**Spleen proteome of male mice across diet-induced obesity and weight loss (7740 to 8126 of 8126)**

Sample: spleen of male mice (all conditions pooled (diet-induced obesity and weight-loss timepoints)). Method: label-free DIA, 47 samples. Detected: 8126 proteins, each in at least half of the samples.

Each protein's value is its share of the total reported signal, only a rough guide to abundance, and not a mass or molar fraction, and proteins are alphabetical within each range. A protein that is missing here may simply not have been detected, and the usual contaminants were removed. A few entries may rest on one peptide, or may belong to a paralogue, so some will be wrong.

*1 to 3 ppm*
{"Symbol": "Adck5", "Protein": "Uncharacterized aarF domain-containing protein kinase 5"}
{"Symbol": "Adcy6", "Protein": "Adenylate cyclase type 6"}
{"Symbol": "Aebp2", "Protein": "Zinc finger protein AEBP2"}
{"Symbol": "Aff3", "Protein": "AF4/FMR2 family member 3"}
{"Symbol": "Alg14", "Protein": "UDP-N-acetylglucosamine transferase subunit ALG14"}
{"Symbol": "Anapc16", "Protein": "Anaphase-promoting complex subunit 16"}
{"Symbol": "Ankef1", "Protein": "Ankyrin repeat and EF-hand domain-containing protein 1"}
{"Symbol": "Ankrd11", "Protein": "Ankyrin repeat domain-containing protein 11"}
{"Symbol": "Ankrd52", "Protein": "Serine/threonine-protein phosphatase 6 regulatory ankyrin repeat subunit C"}
{"Symbol": "Antxr1", "Protein": "Anthrax toxin receptor 1"}
{"Symbol": "Apc", "Protein": "Adenomatous polyposis coli protein"}
{"Symbol": "Arap2", "Protein": "Arf-GAP with Rho-GAP domain, ANK repeat and PH domain-containing protein 2"}
{"Symbol": "Arhgap11a", "Protein": "Rho GTPase-activating protein 11A"}
{"Symbol": "Arhgap32", "Protein": "Rho GTPase-activating protein 32"}
{"Symbol": "Arhgef10", "Protein": "Rho guanine nucleotide exchange factor 10"}
{"Symbol": "Arhgef3", "Protein": "Rho guanine nucleotide exchange factor 3"}
{"Symbol": "Armcx2", "Protein": "Armadillo repeat-containing X-linked protein 2"}
{"Symbol": "Asnsd1", "Protein": "Asparagine synthetase domain-containing protein 1"}
{"Symbol": "Atad5", "Protein": "ATPase family AAA domain-containing protein 5"}
{"Symbol": "Bap1", "Protein": "Ubiquitin carboxyl-terminal hydrolase BAP1"}
{"Symbol": "Bdp1", "Protein": "Transcription factor TFIIIB component B'' homolog"}
{"Symbol": "Bmp1", "Protein": "Bone morphogenetic protein 1"}
{"Symbol": "Brwd1", "Protein": "Bromodomain and WD repeat-containing protein 1"}
{"Symbol": "Camkk2", "Protein": "Calcium/calmodulin-dependent protein kinase kinase 2"}
{"Symbol": "Castor1", "Protein": "Cytosolic arginine sensor for mTORC1 subunit 1"}
{"Symbol": "Ccdc71", "Protein": "Coiled-coil domain-containing protein 71"}
{"Symbol": "Ccnt2", "Protein": "Cyclin-T2"}
{"Symbol": "Ccp110", "Protein": "Centriolar coiled-coil protein of 110 kDa"}
{"Symbol": "Ccr1", "Protein": "C-C chemokine receptor type 1"}
{"Symbol": "Cd80", "Protein": "T-lymphocyte activation antigen CD80"}
{"Symbol": "Cdc42bpg", "Protein": "Serine/threonine-protein kinase MRCK gamma"}
{"Symbol": "Cenpe", "Protein": "Centromere-associated protein E"}
{"Symbol": "Cenpk", "Protein": "Centromere protein K"}
{"Symbol": "Cenpl", "Protein": "Centromere protein L"}
{"Symbol": "Cep20", "Protein": "Centrosomal protein 20"}
{"Symbol": "Cep83", "Protein": "Centrosomal protein of 83 kDa"}
{"Symbol": "Cers5", "Protein": "Ceramide synthase 5"}
{"Symbol": "Cfap36", "Protein": "Cilia- and flagella-associated protein 36"}
{"Symbol": "Cfap410", "Protein": "Cilia- and flagella-associated protein 410"}
{"Symbol": "Cpne8", "Protein": "Copine-8"}
{"Symbol": "Csnk1g2", "Protein": "Casein kinase I isoform gamma-2"}
{"Symbol": "Csrp3", "Protein": "Cysteine and glycine-rich protein 3"}
{"Symbol": "Cul9", "Protein": "Cullin-9"}
{"Symbol": "Cxcr3", "Protein": "C-X-C chemokine receptor type 3"}
{"Symbol": "Daam2", "Protein": "Disheveled-associated activator of morphogenesis 2"}
{"Symbol": "Dbh", "Protein": "Dopamine beta-hydroxylase"}
{"Symbol": "Dclk2", "Protein": "Serine/threonine-protein kinase DCLK2"}
{"Symbol": "Dmpk", "Protein": "Myotonin-protein kinase"}
{"Symbol": "Dpyd", "Protein": "Dihydropyrimidine dehydrogenase [NADP(+)]"}
{"Symbol": "Ect2", "Protein": "Protein ECT2"}
{"Symbol": "Eeig1", "Protein": "Early estrogen-induced gene 1 protein"}
{"Symbol": "Eeig2", "Protein": "EEIG family member 2"}
{"Symbol": "Eepd1", "Protein": "Endonuclease/exonuclease/phosphatase family domain-containing protein 1"}
{"Symbol": "Egr1/Egr2/Egr3", "Protein": "Early growth response protein 1"}
{"Symbol": "Ehbp1", "Protein": "EH domain-binding protein 1"}
{"Symbol": "Eme2", "Protein": "Structure-specific endonuclease subunit EME2"}
{"Symbol": "Epb41l5", "Protein": "Band 4.1-like protein 5"}
{"Symbol": "Ephb1", "Protein": "Ephrin type-B receptor 1"}
{"Symbol": "Eps8l1", "Protein": "Epidermal growth factor receptor kinase substrate 8-like protein 1"}
{"Symbol": "Fabp6", "Protein": "Gastrotropin"}
{"Symbol": "Fam219b", "Protein": "Protein FAM219B"}
{"Symbol": "Fbln2", "Protein": "Fibulin-2"}
{"Symbol": "Fbxl6", "Protein": "F-box/LRR-repeat protein 6"}
{"Symbol": "Fem1b", "Protein": "Protein fem-1 homolog B"}
{"Symbol": "Fgl1", "Protein": "Fibrinogen-like protein 1"}
{"Symbol": "Flt4", "Protein": "Vascular endothelial growth factor receptor 3"}
{"Symbol": "Gmcl1", "Protein": "Germ cell-less protein-like 1"}
{"Symbol": "Gorab", "Protein": "RAB6-interacting golgin"}
{"Symbol": "Gpr65", "Protein": "G-protein coupled receptor 65"}
{"Symbol": "Gse1", "Protein": "Genetic suppressor element 1"}
{"Symbol": "Gtpbp6", "Protein": "Putative GTP-binding protein 6"}
{"Symbol": "Hacl1", "Protein": "2-hydroxyacyl-CoA lyase 1"}
{"Symbol": "Hdac4", "Protein": "Histone deacetylase 4"}
{"Symbol": "Hid1", "Protein": "Protein HID1"}
{"Symbol": "Homer1", "Protein": "Homer protein homolog 1"}
{"Symbol": "Hpd", "Protein": "4-hydroxyphenylpyruvate dioxygenase"}
{"Symbol": "Hsd3b7", "Protein": "3 beta-hydroxysteroid dehydrogenase type 7"}
{"Symbol": "Icam4", "Protein": "Intercellular adhesion molecule 4"}
{"Symbol": "Irf6", "Protein": "Interferon regulatory factor 6"}
{"Symbol": "Kcnj16", "Protein": "Inward rectifier potassium channel 16"}
{"Symbol": "Kdm2b", "Protein": "Lysine-specific demethylase 2B"}
{"Symbol": "Kdm4b", "Protein": "Lysine-specific demethylase 4B"}
{"Symbol": "Kiaa1210", "Protein": "Acrosomal protein KIAA1210"}
{"Symbol": "Kif14", "Protein": "Kinesin-like protein KIF14"}
{"Symbol": "Kit", "Protein": "Mast/stem cell growth factor receptor Kit"}
{"Symbol": "Kmt2c", "Protein": "Histone-lysine N-methyltransferase 2C"}
{"Symbol": "Kmt2e", "Protein": "Inactive histone-lysine N-methyltransferase 2E"}
{"Symbol": "Krcc1", "Protein": "Lysine-rich coiled-coil protein 1"}
{"Symbol": "Lad1", "Protein": "Ladinin-1"}
{"Symbol": "Lat2", "Protein": "Linker for activation of T-cells family member 2"}
{"Symbol": "Lcat", "Protein": "Phosphatidylcholine-sterol acyltransferase"}
{"Symbol": "Leng9", "Protein": "Leukocyte receptor cluster member 9"}
{"Symbol": "Lgals2", "Protein": "Galectin-2"}
{"Symbol": "Lin37", "Protein": "Protein lin-37 homolog"}
{"Symbol": "Lmtk2", "Protein": "Serine/threonine-protein kinase LMTK2"}
{"Symbol": "Lrrc41", "Protein": "Leucine-rich repeat-containing protein 41"}
{"Symbol": "Lrrc75a", "Protein": "Leucine-rich repeat-containing protein 75A"}
{"Symbol": "Lrrc9", "Protein": "Leucine-rich repeat-containing protein 9"}
{"Symbol": "Manbal", "Protein": "Protein MANBAL"}
{"Symbol": "Map3k8", "Protein": "Mitogen-activated protein kinase kinase kinase 8"}
{"Symbol": "Mcoln2", "Protein": "Mucolipin-2"}
{"Symbol": "Mief1", "Protein": "Mitochondrial dynamics protein MID51"}
{"Symbol": "Mms22l", "Protein": "Protein MMS22-like"}
{"Symbol": "Mogat2", "Protein": "2-acylglycerol O-acyltransferase 2"}
{"Symbol": "Mpl", "Protein": "Thrombopoietin receptor"}
{"Symbol": "Mterf4", "Protein": "Transcription termination factor 4, mitochondrial"}
{"Symbol": "Mtrr", "Protein": "Methionine synthase reductase"}
{"Symbol": "Mvb12b", "Protein": "Multivesicular body subunit 12B"}
{"Symbol": "Myh6", "Protein": "Myosin-6"}
{"Symbol": "Myl1", "Protein": "Myosin light chain 1/3, skeletal muscle isoform"}
{"Symbol": "Ndc80", "Protein": "Kinetochore protein NDC80 homolog"}
{"Symbol": "Ndst2", "Protein": "Bifunctional heparan sulfate N-deacetylase/N-sulfotransferase 2"}
{"Symbol": "Nefl", "Protein": "Neurofilament light polypeptide"}
{"Symbol": "Nopchap1", "Protein": "NOP protein chaperone 1"}
{"Symbol": "Nr1h3", "Protein": "Oxysterols receptor LXR-alpha"}
{"Symbol": "Nsd1", "Protein": "Histone-lysine N-methyltransferase, H3 lysine-36 specific"}
{"Symbol": "Nuf2", "Protein": "Kinetochore protein Nuf2"}
{"Symbol": "Numbl", "Protein": "Numb-like protein"}
{"Symbol": "Ofd1", "Protein": "Centriole and centriolar satellite protein OFD1"}
{"Symbol": "Pals1", "Protein": "Protein PALS1"}
{"Symbol": "Pard3b", "Protein": "Partitioning defective 3 homolog B"}
{"Symbol": "Pbld1", "Protein": "Phenazine biosynthesis-like domain-containing protein 1"}
{"Symbol": "Pcgf6", "Protein": "Polycomb group RING finger protein 6"}
{"Symbol": "Piezo2", "Protein": "Piezo-type mechanosensitive ion channel component 2"}
{"Symbol": "Pkia", "Protein": "cAMP-dependent protein kinase inhibitor alpha"}
{"Symbol": "Pla2g2d", "Protein": "Group IID secretory phospholipase A2"}
{"Symbol": "Pms2", "Protein": "Mismatch repair endonuclease PMS2"}
{"Symbol": "Prom2", "Protein": "Prominin-2"}
{"Symbol": "Proser1", "Protein": "Proline and serine-rich protein 1"}
{"Symbol": "Prune2", "Protein": "Protein prune homolog 2"}
{"Symbol": "Ptcd1", "Protein": "Pentatricopeptide repeat-containing protein 1, mitochondrial"}
{"Symbol": "Ptprb", "Protein": "Receptor-type tyrosine-protein phosphatase beta"}
{"Symbol": "Q3U7U4", "Protein": "Transmembrane protein C1orf162 homolog"}
{"Symbol": "Q9CQ90", "Protein": "Uncharacterized protein C9orf85 homolog"}
{"Symbol": "Rad54l", "Protein": "DNA repair and recombination protein RAD54-like"}
{"Symbol": "Ranbp6", "Protein": "Ran-binding protein 6"}
{"Symbol": "Rbm12b2", "Protein": "RNA-binding protein 12B-B"}
{"Symbol": "Rest", "Protein": "RE1-silencing transcription factor"}
{"Symbol": "Rmdn2", "Protein": "Regulator of microtubule dynamics protein 2"}
{"Symbol": "Rnf141", "Protein": "RING finger protein 141"}
{"Symbol": "Rnf6", "Protein": "E3 ubiquitin-protein ligase RNF6"}
{"Symbol": "Rpap2", "Protein": "Putative RNA polymerase II subunit B1 CTD phosphatase Rpap2"}
{"Symbol": "Rpusd3", "Protein": "Mitochondrial mRNA pseudouridine synthase Rpusd3"}
{"Symbol": "Rybp", "Protein": "RING1 and YY1-binding protein"}
{"Symbol": "Scap", "Protein": "Sterol regulatory element-binding protein cleavage-activating protein"}
{"Symbol": "Scn1a", "Protein": "Sodium channel protein type 1 subunit alpha"}
{"Symbol": "Setd1b", "Protein": "Histone-lysine N-methyltransferase SETD1B"}
{"Symbol": "Shq1", "Protein": "Protein SHQ1 homolog"}
{"Symbol": "Slc2a8", "Protein": "Solute carrier family 2, facilitated glucose transporter member 8"}
{"Symbol": "Slco1a1", "Protein": "Solute carrier organic anion transporter family member 1A1"}
{"Symbol": "Sorcs2", "Protein": "VPS10 domain-containing receptor SorCS2"}
{"Symbol": "Sox6", "Protein": "Transcription factor SOX-6"}
{"Symbol": "Spata16", "Protein": "Spermatogenesis-associated protein 16"}
{"Symbol": "Spats2", "Protein": "Spermatogenesis-associated serine-rich protein 2"}
{"Symbol": "Spns1", "Protein": "Protein spinster homolog 1"}
{"Symbol": "Srfbp1", "Protein": "Serum response factor-binding protein 1"}
{"Symbol": "Srpx", "Protein": "Sushi-repeat-containing protein SRPX"}
{"Symbol": "St8sia4", "Protein": "CMP-N-acetylneuraminate-poly-alpha-2,8-sialyltransferase"}
{"Symbol": "Sugp2", "Protein": "SURP and G-patch domain-containing protein 2"}
{"Symbol": "Svep1", "Protein": "Sushi, von Willebrand factor type A, EGF and pentraxin domain-containing protein 1"}
{"Symbol": "Tab3", "Protein": "TGF-beta-activated kinase 1 and MAP3K7-binding protein 3"}
{"Symbol": "Tbc1d31", "Protein": "TBC1 domain family member 31"}
{"Symbol": "Tent2", "Protein": "Poly(A) RNA polymerase GLD2"}
{"Symbol": "Tfdp1", "Protein": "Transcription factor Dp-1"}
{"Symbol": "Tle4", "Protein": "Transducin-like enhancer protein 4"}
{"Symbol": "Tlk2", "Protein": "Serine/threonine-protein kinase tousled-like 2"}
{"Symbol": "Tmem154", "Protein": "Transmembrane protein 154"}
{"Symbol": "Tmem234", "Protein": "Transmembrane protein 234"}
{"Symbol": "Tmem263", "Protein": "Transmembrane protein 263"}
{"Symbol": "Tmem51", "Protein": "Transmembrane protein 51"}
{"Symbol": "Tomm5", "Protein": "Mitochondrial import receptor subunit TOM5 homolog"}
{"Symbol": "Trim27", "Protein": "Zinc finger protein RFP"}
{"Symbol": "Trim35", "Protein": "E3 ubiquitin-protein ligase TRIM35"}
{"Symbol": "Trpc6", "Protein": "Short transient receptor potential channel 6"}
{"Symbol": "Trpm7", "Protein": "Transient receptor potential cation channel subfamily M member 7"}
{"Symbol": "Ttl", "Protein": "Tubulin--tyrosine ligase"}
{"Symbol": "Ttn", "Protein": "Titin"}
{"Symbol": "Ung", "Protein": "Uracil-DNA glycosylase"}
{"Symbol": "Usp18", "Protein": "Ubl carboxyl-terminal hydrolase 18"}
{"Symbol": "Usp6nl", "Protein": "USP6 N-terminal-like protein"}
{"Symbol": "Vwa3a", "Protein": "von Willebrand factor A domain-containing protein 3A"}
{"Symbol": "Wrn", "Protein": "Bifunctional 3'-5' exonuclease/ATP-dependent helicase WRN"}
{"Symbol": "Xylb", "Protein": "Xylulose kinase"}
{"Symbol": "Yeats2", "Protein": "YEATS domain-containing protein 2"}
{"Symbol": "Zbtb17", "Protein": "Zinc finger and BTB domain-containing protein 17"}
{"Symbol": "Zc3h6", "Protein": "Zinc finger CCCH domain-containing protein 6"}
{"Symbol": "Zeb1", "Protein": "Zinc finger E-box-binding homeobox 1"}
{"Symbol": "Zfp292", "Protein": "Zinc finger protein 292"}
{"Symbol": "Zfp36l2", "Protein": "mRNA decay activator protein ZFP36L2"}
{"Symbol": "Zfyve26", "Protein": "Zinc finger FYVE domain-containing protein 26"}
{"Symbol": "Znf185", "Protein": "Zinc finger protein 185"}
{"Symbol": "Zwint", "Protein": "Outer kinetochore KNL1 complex subunit ZWINT"}

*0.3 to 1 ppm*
{"Gene name": "Abca13", "Name": "ATP-binding cassette sub-family A member 13"}
{"Gene name": "Abca8b", "Name": "ABC-type organic anion transporter ABCA8B"}
{"Gene name": "Adgrl2", "Name": "Adhesion G protein-coupled receptor L2"}
{"Gene name": "Aff4", "Name": "AF4/FMR2 family member 4"}
{"Gene name": "Amd2/Amd1", "Name": "S-adenosylmethionine decarboxylase proenzyme 2"}
{"Gene name": "Ankh", "Name": "Mineralization regulator ANKH"}
{"Gene name": "Aoah", "Name": "Acyloxyacyl hydrolase"}
{"Gene name": "Apobec1", "Name": "C->U-editing enzyme APOBEC-1"}
{"Gene name": "Arf3", "Name": "ADP-ribosylation factor 3"}
{"Gene name": "Arhgap21", "Name": "Rho GTPase-activating protein 21"}
{"Gene name": "Arhgap39", "Name": "Rho GTPase-activating protein 39"}
{"Gene name": "Atn1", "Name": "Atrophin-1"}
{"Gene name": "Atrn", "Name": "Attractin"}
{"Gene name": "B4galt3", "Name": "Beta-1,4-galactosyltransferase 3"}
{"Gene name": "Bcl6", "Name": "B-cell lymphoma 6 protein homolog"}
{"Gene name": "Bend3", "Name": "BEN domain-containing protein 3"}
{"Gene name": "Btrc", "Name": "F-box/WD repeat-containing protein 1A"}
{"Gene name": "C1qtnf3", "Name": "Complement C1q tumor necrosis factor-related protein 3"}
{"Gene name": "Ccdc61", "Name": "Centrosomal protein CCDC61"}
{"Gene name": "Ccdc85c", "Name": "Coiled-coil domain-containing protein 85C"}
{"Gene name": "Ccin", "Name": "Calicin"}
{"Gene name": "Ccnb2", "Name": "G2/mitotic-specific cyclin-B2"}
{"Gene name": "Ccnc", "Name": "Cyclin-C"}
{"Gene name": "Cd200r1l/Cd200r5/Cd200r1", "Name": "Cell surface glycoprotein CD200 receptor 2"}
{"Gene name": "Cdc42ep3", "Name": "Cdc42 effector protein 3"}
{"Gene name": "Cdca3", "Name": "Cell division cycle-associated protein 3"}
{"Gene name": "Cdkn2b", "Name": "Cyclin-dependent kinase 4 inhibitor B"}
{"Gene name": "Cdkn2d", "Name": "Cyclin-dependent kinase 4 inhibitor D"}
{"Gene name": "Cend1", "Name": "Cell cycle exit and neuronal differentiation protein 1"}
{"Gene name": "Cep68", "Name": "Centrosomal protein of 68 kDa"}
{"Gene name": "Chn1", "Name": "N-chimaerin"}
{"Gene name": "Cnnm4", "Name": "Metal transporter CNNM4"}
{"Gene name": "Cptp", "Name": "Ceramide-1-phosphate transfer protein"}
{"Gene name": "Cramp1", "Name": "Protein cramped-like"}
{"Gene name": "Crispld2", "Name": "Cysteine-rich secretory protein LCCL domain-containing 2"}
{"Gene name": "Crybb3", "Name": "Beta-crystallin B3"}
{"Gene name": "Dcaf10", "Name": "DDB1- and CUL4-associated factor 10"}
{"Gene name": "Dnajc28", "Name": "DnaJ homolog subfamily C member 28"}
{"Gene name": "Dnajc6", "Name": "Auxilin"}
{"Gene name": "Dstyk", "Name": "Dual serine/threonine and tyrosine protein kinase"}
{"Gene name": "Dvl1", "Name": "Segment polarity protein dishevelled homolog DVL-1"}
{"Gene name": "Edem1", "Name": "ER degradation-enhancing alpha-mannosidase-like protein 1"}
{"Gene name": "Elmo3", "Name": "Engulfment and cell motility protein 3"}
{"Gene name": "Emcn", "Name": "Endomucin"}
{"Gene name": "Evc", "Name": "EvC complex member EVC"}
{"Gene name": "Fam117b", "Name": "Protein FAM117B"}
{"Gene name": "Fbxo5", "Name": "F-box only protein 5"}
{"Gene name": "Foxp3", "Name": "Forkhead box protein P3"}
{"Gene name": "Frs2", "Name": "Fibroblast growth factor receptor substrate 2"}
{"Gene name": "Gbp1", "Name": "Guanylate-binding protein 1"}
{"Gene name": "Ggt1", "Name": "Glutathione hydrolase 1 proenzyme"}
{"Gene name": "Glra1", "Name": "Glycine receptor subunit alpha-1"}
{"Gene name": "Gmnn", "Name": "Geminin"}
{"Gene name": "Gnptab", "Name": "N-acetylglucosamine-1-phosphotransferase subunits alpha/beta"}
{"Gene name": "Gpr143", "Name": "G-protein coupled receptor 143"}
{"Gene name": "Gpr35", "Name": "G-protein coupled receptor 35"}
{"Gene name": "Hyls1", "Name": "Centriolar and ciliogenesis-associated protein HYLS1"}
{"Gene name": "Ift81", "Name": "Intraflagellar transport protein 81 homolog"}
{"Gene name": "Ighmbp2", "Name": "DNA-binding protein SMUBP-2"}
{"Gene name": "Ing4", "Name": "Inhibitor of growth protein 4"}
{"Gene name": "Inhbe", "Name": "Inhibin beta E chain"}
{"Gene name": "Itk", "Name": "Tyrosine-protein kinase ITK/TSK"}
{"Gene name": "Kctd6", "Name": "BTB/POZ domain-containing protein KCTD6"}
{"Gene name": "Kctd7", "Name": "BTB/POZ domain-containing protein KCTD7"}
{"Gene name": "Lamc2", "Name": "Laminin subunit gamma-2"}
{"Gene name": "Lcmt2", "Name": "tRNA wybutosine-synthesizing protein 4"}
{"Gene name": "Lrrc58", "Name": "Leucine-rich repeat-containing protein 58"}
{"Gene name": "Lsm11", "Name": "U7 snRNA-associated Sm-like protein LSm11"}
{"Gene name": "Map7", "Name": "Ensconsin"}
{"Gene name": "Mfsd14b", "Name": "Hippocampus abundant transcript-like protein 1"}
{"Gene name": "Mgrn1", "Name": "E3 ubiquitin-protein ligase MGRN1"}
{"Gene name": "Mis18bp1", "Name": "Mis18-binding protein 1"}
{"Gene name": "Mlx", "Name": "Max-like protein X"}
{"Gene name": "Mlxip", "Name": "MLX-interacting protein"}
{"Gene name": "Mospd3", "Name": "Motile sperm domain-containing protein 3"}
{"Gene name": "Mrs2", "Name": "Magnesium transporter MRS2 homolog, mitochondrial"}
{"Gene name": "Mtrf1l", "Name": "Peptide chain release factor 1-like, mitochondrial"}
{"Gene name": "N4bp3", "Name": "NEDD4-binding protein 3"}
{"Gene name": "Narf", "Name": "Nuclear prelamin A recognition factor"}
{"Gene name": "Ndufaf5", "Name": "Arginine-hydroxylase NDUFAF5, mitochondrial"}
{"Gene name": "Nebl", "Name": "LIM zinc-binding domain-containing Nebulette"}
{"Gene name": "Nek3", "Name": "Serine/threonine-protein kinase Nek3"}
{"Gene name": "Nipa2", "Name": "Magnesium transporter NIPA2"}
{"Gene name": "Nmur1", "Name": "Neuromedin-U receptor 1"}
{"Gene name": "Nos1ap", "Name": "Carboxyl-terminal PDZ ligand of neuronal nitric oxide synthase protein"}
{"Gene name": "Npat", "Name": "Protein NPAT"}
{"Gene name": "Nt5m", "Name": "5'(3')-deoxyribonucleotidase, mitochondrial"}
{"Gene name": "Orm2", "Name": "Alpha-1-acid glycoprotein 2"}
{"Gene name": "P2ry6", "Name": "P2Y purinoceptor 6"}
{"Gene name": "P33monox", "Name": "Putative monooxygenase p33MONOX"}
{"Gene name": "Pcdh15", "Name": "Protocadherin-15"}
{"Gene name": "Pcnx3", "Name": "Pecanex-like protein 3"}
{"Gene name": "Pex26", "Name": "Peroxisome assembly protein 26"}
{"Gene name": "Phf21a", "Name": "PHD finger protein 21A"}
{"Gene name": "Phf24", "Name": "PHD finger protein 24"}
{"Gene name": "Phyh", "Name": "Phytanoyl-CoA dioxygenase, peroxisomal"}
{"Gene name": "Plcb1", "Name": "1-phosphatidylinositol 4,5-bisphosphate phosphodiesterase beta-1"}
{"Gene name": "Polrmt", "Name": "DNA-directed RNA polymerase, mitochondrial"}
{"Gene name": "Pomt1", "Name": "Protein O-mannosyl-transferase 1"}
{"Gene name": "Prr5", "Name": "Proline-rich protein 5"}
{"Gene name": "Q3TEI4", "Name": "Uncharacterized protein C15orf39 homolog"}
{"Gene name": "Q3UST5", "Name": "UPF0764 protein C16orf89 homolog"}
{"Gene name": "Q8K207", "Name": "Uncharacterized protein C1orf21 homolog"}
{"Gene name": "R3hdm2", "Name": "R3H domain-containing protein 2"}
{"Gene name": "Rara", "Name": "Retinoic acid receptor alpha"}
{"Gene name": "Resf1", "Name": "Retroelement silencing factor 1"}
{"Gene name": "Retreg1", "Name": "Reticulophagy regulator 1"}
{"Gene name": "Retsat", "Name": "All-trans-retinol 13,14-reductase"}
{"Gene name": "Rftn2", "Name": "Raftlin-2"}
{"Gene name": "Rhoj", "Name": "Rho-related GTP-binding protein RhoJ"}
{"Gene name": "Rlim", "Name": "E3 ubiquitin-protein ligase RLIM"}
{"Gene name": "Rnf168", "Name": "E3 ubiquitin-protein ligase RNF168"}
{"Gene name": "Rnf169", "Name": "E3 ubiquitin-protein ligase RNF169"}
{"Gene name": "Rnf8", "Name": "E3 ubiquitin-protein ligase RNF8"}
{"Gene name": "Rnpepl1", "Name": "Aminopeptidase RNPEPL1"}
{"Gene name": "S100b", "Name": "Protein S100-B"}
{"Gene name": "Samd4a", "Name": "Protein Smaug homolog 1"}
{"Gene name": "Sdccag8", "Name": "Serologically defined colon cancer antigen 8 homolog"}
{"Gene name": "Sh3bp5", "Name": "SH3 domain-binding protein 5"}
{"Gene name": "Sh3bp5l", "Name": "SH3 domain-binding protein 5-like"}
{"Gene name": "Sik2", "Name": "Serine/threonine-protein kinase SIK2"}
{"Gene name": "Skida1", "Name": "SKI/DACH domain-containing protein 1"}
{"Gene name": "Skt", "Name": "Sickle tail protein"}
{"Gene name": "Slc15a2", "Name": "Solute carrier family 15 member 2"}
{"Gene name": "Slc35e2a", "Name": "Solute carrier family 35 member E2A"}
{"Gene name": "Slc36a4", "Name": "Neutral amino acid uniporter 4"}
{"Gene name": "Slc39a6", "Name": "Zinc transporter ZIP6"}
{"Gene name": "Snapc1", "Name": "snRNA-activating protein complex subunit 1"}
{"Gene name": "Snapc2", "Name": "snRNA-activating protein complex subunit 2"}
{"Gene name": "Snx21", "Name": "Sorting nexin-21"}
{"Gene name": "Soat2", "Name": "Sterol O-acyltransferase 2"}
{"Gene name": "Socs6", "Name": "Suppressor of cytokine signaling 6"}
{"Gene name": "Srgap1", "Name": "SLIT-ROBO Rho GTPase-activating protein 1"}
{"Gene name": "Stau2", "Name": "Double-stranded RNA-binding protein Staufen homolog 2"}
{"Gene name": "Stfa3", "Name": "Stefin-3"}
{"Gene name": "Syn1", "Name": "Synapsin-1"}
{"Gene name": "Sytl1", "Name": "Synaptotagmin-like protein 1"}
{"Gene name": "Tcf3", "Name": "Transcription factor E2-alpha"}
{"Gene name": "Tepsin", "Name": "AP-4 complex accessory subunit Tepsin"}
{"Gene name": "Tex14", "Name": "Inactive serine/threonine-protein kinase TEX14"}
{"Gene name": "Tlcd2", "Name": "TLC domain-containing protein 2"}
{"Gene name": "Tlr12", "Name": "Toll-like receptor 12"}
{"Gene name": "Tmed11", "Name": "Transmembrane emp24 domain-containing protein 11"}
{"Gene name": "Tmem131", "Name": "Transmembrane protein 131"}
{"Gene name": "Tmem219", "Name": "Insulin-like growth factor-binding protein 3 receptor"}
{"Gene name": "Tnnc2", "Name": "Troponin C, skeletal muscle"}
{"Gene name": "Tnrc6c", "Name": "Trinucleotide repeat-containing gene 6C protein"}
{"Gene name": "Tonsl", "Name": "Tonsoku-like protein"}
{"Gene name": "Topors", "Name": "E3 ubiquitin-protein ligase Topors"}
{"Gene name": "Tpbg", "Name": "Trophoblast glycoprotein"}
{"Gene name": "Tprn", "Name": "Taperin"}
{"Gene name": "Tpx2", "Name": "Targeting protein for Xklp2"}
{"Gene name": "Trdmt1", "Name": "tRNA (cytosine(38)-C(5))-methyltransferase"}
{"Gene name": "Trim41", "Name": "E3 ubiquitin-protein ligase TRIM41"}
{"Gene name": "Trps1", "Name": "Zinc finger transcription factor Trps1"}
{"Gene name": "Ttc3", "Name": "E3 ubiquitin-protein ligase TTC3"}
{"Gene name": "Ttk", "Name": "Dual specificity protein kinase TTK"}
{"Gene name": "Tysnd1", "Name": "Peroxisomal leader peptide-processing protease"}
{"Gene name": "Ubxn2a", "Name": "UBX domain-containing protein 2A"}
{"Gene name": "Unkl", "Name": "Putative E3 ubiquitin-protein ligase UNKL"}
{"Gene name": "Vezt", "Name": "Vezatin"}
{"Gene name": "Vwde", "Name": "von Willebrand factor D and EGF domain-containing protein"}
{"Gene name": "Yaf2", "Name": "YY1-associated factor 2"}
{"Gene name": "Zfp646", "Name": "Zinc finger protein 646"}
{"Gene name": "Zmym5", "Name": "Zinc finger MYM-type protein 5"}
{"Gene name": "Znf106", "Name": "Zinc finger protein 106"}
{"Gene name": "Znf276", "Name": "Zinc finger protein 276"}
{"Gene name": "Znf366", "Name": "Zinc finger protein 366"}
{"Gene name": "Znf639", "Name": "Zinc finger protein 639"}
{"Gene name": "Znf691", "Name": "Zinc finger protein 691"}
{"Gene name": "Znrf2", "Name": "E3 ubiquitin-protein ligase ZNRF2"}

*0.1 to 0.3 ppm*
{"Gene name": "Chst2", "Protein name": "Carbohydrate sulfotransferase 2"}
{"Gene name": "Enpp6", "Protein name": "Glycerophosphocholine cholinephosphodiesterase ENPP6"}
{"Gene name": "F2rl3", "Protein name": "Proteinase-activated receptor 4"}
{"Gene name": "Ice1", "Protein name": "Little elongation complex subunit 1"}
{"Gene name": "Igsf9", "Protein name": "Protein turtle homolog A"}
{"Gene name": "Klra2", "Protein name": "Killer cell lectin-like receptor 2"}
{"Gene name": "Lnx2", "Protein name": "Ligand of Numb protein X 2"}
{"Gene name": "Med18", "Protein name": "Mediator of RNA polymerase II transcription subunit 18"}
{"Gene name": "Mllt10", "Protein name": "Protein AF-10"}
{"Gene name": "Nkpd1", "Protein name": "NTPase KAP family P-loop domain-containing protein 1"}
{"Gene name": "Pdrg1", "Protein name": "p53 and DNA damage-regulated protein 1"}
{"Gene name": "Ppm1n", "Protein name": "Probable protein phosphatase 1N"}
{"Gene name": "Ptpn13", "Protein name": "Tyrosine-protein phosphatase non-receptor type 13"}
{"Gene name": "Rassf8", "Protein name": "Ras association domain-containing protein 8"}
{"Gene name": "Rmi1", "Protein name": "RecQ-mediated genome instability protein 1"}
{"Gene name": "Rnf145", "Protein name": "RING finger protein 145"}
{"Gene name": "Rnf5", "Protein name": "E3 ubiquitin-protein ligase RNF5"}
{"Gene name": "Snap91", "Protein name": "Clathrin coat assembly protein AP180"}
{"Gene name": "Ulk1", "Protein name": "Serine/threonine-protein kinase ULK1"}
{"Gene name": "Zdhhc14", "Protein name": "Palmitoyltransferase ZDHHC14"}
{"Gene name": "Znf629", "Protein name": "Zinc finger protein 629"}
{"Gene name": "Znf703", "Protein name": "Zinc finger protein 703"}

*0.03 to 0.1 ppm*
{"Gene": "Fam83f", "Protein": "Protein FAM83F"}
{"Gene": "Ski", "Protein": "Ski oncogene"}